# Pyrrole-2-carboxylic acid

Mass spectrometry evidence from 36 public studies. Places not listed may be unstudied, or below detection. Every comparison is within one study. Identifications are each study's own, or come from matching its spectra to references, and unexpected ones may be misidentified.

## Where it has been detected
  blood plasma (Homo sapiens); 5 studies
  liver (Mus musculus); 4 studies
  feces (Homo sapiens); 2 studies
  cultured cells (Auxenochlorella protothecoides); 1 study
  cultured cells (Bacillus subtilis); 1 study
  blood plasma (Bos taurus); 1 study
  uterine fluid (Bos taurus); 1 study
  milk (Capra hircus); 1 study
  cultured cells (Escherichia coli); 1 study
  latex (Hevea brasiliensis); 1 study
  blood serum (Homo sapiens); 1 study
  saliva (Homo sapiens); 1 study
  jejunum lumen (Homo sapiens); 1 study
  urine (Homo sapiens); 1 study
  liver (Macaca fascicularis); 1 study
  blood serum (Macaca fascicularis); 1 study
  hepatic portal vein serum (Macaca fascicularis); 1 study
  juvenile (Metacarcinus magister); 1 study
  bone marrow (Mus musculus); 1 study
  heart left ventricle (Mus musculus); 1 study
  blood serum (Mus musculus); 1 study
  skeletal muscle (Mus musculus); 1 study
  kidney cortex (Mus musculus); 1 study
  brain (Mus musculus); 1 study
  kidney (Mus musculus); 1 study
  lung (Mus musculus); 1 study
  feces (Mus musculus); 1 study
  feces (Mus musculus with Limosilactobacillus reuteri); 1 study
  lung tumor-derived cell lines (Mus musculus); 1 study
  colon (Mus musculus); 1 study
  leaf (Panicum maximum); 1 study
  adult female worms (Schistosoma mansoni); 1 study

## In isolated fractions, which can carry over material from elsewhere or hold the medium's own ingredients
  cultured cells, culture medium (Acutalibacter muris); 1 study
  cultured cells, culture medium (Akkermansia muciniphila); 1 study
  cultured cells, culture medium (Bacteroides caecimuris); 1 study
  cultured cells, culture medium (Bifidobacterium animalis); 1 study
  cultured cells, culture medium (Blautia coccoides); 1 study
  cultured cells, culture medium (Clostridium innocuum); 1 study
  cultured cells, culture medium (Enterocloster clostridioformis); 1 study
  cultured cells, culture medium (Enterococcus faecalis); 1 study
  cultured cells, culture medium (Flavonifractor plautii); 1 study
  cultured cells, culture medium (Limosilactobacillus reuteri); 1 study
  cultured cells, culture medium (Muribaculum intestinale); 1 study
  cultured cells, culture medium (Turicimonas muris); 1 study

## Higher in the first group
  VISA mutant 3 vs parent strain MM66, in cells of Staphylococcus aureus hVISA strain MM66: quantified only in VISA3 (n=3)
  12 days vs 0 days after inoculation, in spent medium from axenic Phaeodactylum tricornutum cultures: 28-fold (n=4)

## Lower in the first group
  septic shock vs ambulatory controls, in plasma from adult humans: 3.9-fold (n=19)
  septic shock vs cardiogenic shock, in plasma from adult humans: 2.2-fold (n=19)